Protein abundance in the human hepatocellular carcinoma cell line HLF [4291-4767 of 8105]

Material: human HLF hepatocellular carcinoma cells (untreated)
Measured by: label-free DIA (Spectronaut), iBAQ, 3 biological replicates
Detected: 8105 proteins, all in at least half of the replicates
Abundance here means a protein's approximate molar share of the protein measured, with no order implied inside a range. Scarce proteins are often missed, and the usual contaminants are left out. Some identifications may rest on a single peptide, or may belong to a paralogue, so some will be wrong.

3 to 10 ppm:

ABCB10
ABCC4
ACOX3
ACSL1
AGO1
AGO2
AGPAT5
ALAD
ALDH6A1
ALG2
AMMECR1
AMZ2
ANAPC1
ANAPC10
ANK3
ANKZF1
ANO6
AP1S3
AP4S1
APH1A
ARAF
ARFGEF2
ARHGEF28
ARHGEF7
ARID3A
ARIH2
ARMC8
ARMCX1
ARPIN
ARRB2
ARSA
ATF7IP
ATG9A
ATL1
ATP13A1
BABAM1
BAG5
BCL9L
BID
BIRC5
BLOC1S4
BLOC1S5
BMI1
BRMS1
BUB1B
BUD13
C1orf122
C2CD5
C8orf82
CA13
CAAP1
CADM1
CAMK2G
CASP6
CCDC102A
CCNB2
CDC42EP4
CDC45
CDC6
CDCA7L
CDKN2AIPNL
CDKN2C
CDYL
CEBPE
CEMIP2
CENPF
CENPU
CEP250
CEP41
CETN3
CHAMP1
CHST14
CIP2A
COA4
COG5
COG6
COG7
COG8
COL11A1
COMMD8
CORO1A
CORO7
COX11
COX15
COX17
CPNE2
CRADD
CRAT
CRELD1
CRTC1
CRTC2
CRYBG3
CRYL1
CSNK1G3
CTDNEP1
CTSC
CYP1B1
CYTH2
DBR1
DDO
DDX55
DENND1A
DHX35
DLGAP4
DNAJA4
DPCD
DPH2
DPY19L1
DSCC1
DSG2
DTL
EEF2K
EHBP1
EHMT2
EIF5A2
ELP4
EMC10
EMC9
ENDOG
ENOSF1
EPDR1
ERAP2
ERCC2
ERLEC1
ETS1
EXT2
EZH2
FAM118B
FAM120A2P
FAM169A
FANCI
FASTKD2
FASTKD5
FBXO3
FBXW11
FERMT1
FHIP2A
FKBP7
FMNL3
FNBP1L
FNDC3A
FNTA
FOXC2
FRMD6
FRMD8
FUT8
FXN
FYCO1
GAA
GAP43
GCAT
GCLC
GET1
GIT2
GNB4
GOLGA1
GOLGA4
GOLGA5
GPATCH1
GPD1L
GPT2
GPX4
GSTZ1
GTPBP10
GYS1
H6PD
HACD2
HAPLN1
HAUS5
HDDC3
HINT3
HIRIP3
HJURP
HOMER3
HOOK1
HOXC8
HPGD
HPS5
HPS6
HSBP1
HSF1
HTATSF1
ID1
IGF2
IGFBP4
IMPA2
INTS1
INTS7
INTS8
IPO8
IREB2
ISCA1
ITSN1
IVNS1ABP
JUND
KANSL3
KAT7
KATNAL1
KATNB1
KBTBD12
KIAA2013
KIF21A
KIT
KMT2A
KMT2E
KSR1
KXD1
L2HGDH
LACTB
LAT2
LMO7
LPCAT1
LRCH3
LRRC42
LYN
MACROD1
MAFG
MAGEA12
MALSU1
MAN2B1
MAP2
MAP4K3
MAP4K5
MAPK1IP1L
MAPK8IP3
MARCHF5
MASTL
MDN1
MECP2
MED4
MET
METTL2A
METTL9
MFSD10
MIB1
MIER1
MINDY3
MIS12
MKRN2
MLLT1
MOB3A
MRPL32
MRPL42
MRPL51
MRPS18C
MTA1
MTG1
MTMR2
MTR
MYO1D
NAB2
NADK
NADK2
NAGA
NANP
NAP1L5
NBAS
NCAPD3
NCKIPSD
NDUFA1
NDUFAF1
NDUFAF7
NEDD4
NFAT5
NFKB1
NKIRAS2
NKTR
NMT2
NQO2
NSMCE2
NSMCE4A
NSRP1
NUDT15
ODR4
OS9
OTUD5
P3H4
PALS1
PANK2
PCBP3
PDCD4
PEDS1
PET100
PGK2
PHF14
PHKG2
PHLDB2
PIK3C3
PIMREG
PKP2
PKP4
PLA2G15
PLAU
PLEKHA1
PLEKHA5
PLEKHA6
PMS1
PNMA2
POFUT2
POGLUT2
POLR1B
POLR1F
POLR2J
POTEJ
PPOX
PPP1R12C
PPP4R3A
PRKAR2B
PRKRIP1
PRORP
PROSER2
PRR11
PSMB10
PSME4
PTDSS2
PTGIS
PTPN13
PTRH1
PUM2
PYGO2
QSOX1
RAB11FIP4
RAB11FIP5
RABEP1
RABEP2
RAC3
RAD51
RANBP10
RAP2B
RASA3
RASSF7
RBCK1
RBM33
RBMXL1
RCOR3
REEP4
RELCH
RFT1
RGS20
RHOT1
RHPN2
RIF1
RIOK3
RIOX1
RIPOR1
RNF126
RNF213
RPAP1
RPS6KA1
RPTOR
RWDD1
SCAF11
SCAF4
SCML2
SCPEP1
SCRN2
SDE2
SEL1L
SFT2D3
SIRT1
SLC25A15
SLC5A6
SLC7A6OS
SMAD4
SMARCAD1
SMARCD3
SMG8
SMYD3
SNUPN
SPAG1
SPECC1
SPG21
SRBD1
SRGAP2
SRSF4
SSNA1
SSX2
STAMBPL1
STARD13
STAT2
STEEP1
STX17
STX6
SULT1C4
SUOX
SVIP
SYNJ1
TAB2
TAF4
TAF6
TAF9B
TAGLN3
TAOK3
TAP2
TBC1D20
TBCEL
TBL1X
TBXT
TCEAL1
TCF25
TCIRG1
TENM3
TERF2
TFPI
TIMM17A
TIMM29
TIMMDC1
TLE1
TM9SF1
TMBIM1
TMED8
TMEM14C
TMEM50B
TMUB2
TNFAIP2
TOR1A
TRAF2
TRAPPC12
TRAPPC13
TRIM2
TRIM32
TRIO
TRIOBP
TRMT11
TRMT5
TRPT1
TSEN2
TSR3
TTF2
TTI1
TTK
TTPAL
TUBB2B
TXN2
UAP1L1
UBAP1
UBE2J1
UBE3C
UBR5
UCKL1
URGCP
URM1
USP13
USP22
USP36
VAC14
VAMP8
VASN
VCPIP1
VHL
VMP1
VPS26C
VPS37A
VPS53
WAC
WAPL
WASF1
WASHC4
WASHC5
WDR48
WLS
WRAP53
YEATS4
YPEL5
ZBTB8OS
ZC3H18
ZFAND1
ZFAND2B
ZFP36L1
ZFYVE19
ZMAT2
ZMYM3
ZNF24
ZNF439
ZNF511
ZNF787
ZWILCH